## Cavia porcellus Decorin (Dcn) [B5APS7]

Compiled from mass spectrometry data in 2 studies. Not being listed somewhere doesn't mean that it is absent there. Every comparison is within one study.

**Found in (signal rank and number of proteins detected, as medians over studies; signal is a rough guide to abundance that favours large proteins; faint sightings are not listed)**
- sclera | no. 59 of 6100 (1 study)
- cochlea | no. 120 of 1300 (1 study)
- choroid | no. 1300 of 6700 (1 study)